# Trypanosoma cruzi Tc00.1047053510431.20 – Uncharacterized protein

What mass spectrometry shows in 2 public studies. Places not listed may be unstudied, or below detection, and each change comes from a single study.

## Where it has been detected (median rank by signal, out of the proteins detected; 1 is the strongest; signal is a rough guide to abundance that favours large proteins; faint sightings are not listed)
• trypomastigotes	no. 2000 of 3400 (1 study)
• epimastigotes	no. 3900 of 7500 (1 study)

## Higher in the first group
• metacyclic trypomastigotes vs epimastigotes [Trypanosoma cruzi Sylvio X10 metacyclic trypomastigotes purified from culture vs Trypanosoma cruzi Sylvio X10 epimastigotes from axenic culture]: 4.5-fold (n=4)
• amastigotes vs epimastigotes [Trypanosoma cruzi Sylvio X10 amastigotes purified from infected H9-C2 cardiomyocyte cultures vs Trypanosoma cruzi Sylvio X10 epimastigotes from axenic culture]: 2.2-fold (n=4)
• cell-derived trypomastigotes vs epimastigotes [Trypanosoma cruzi Sylvio X10 cell culture-derived trypomastigotes from infected H9-C2 cardiomyocyte cultures vs Trypanosoma cruzi Sylvio X10 epimastigotes from axenic culture]: 2.5-fold (n=4)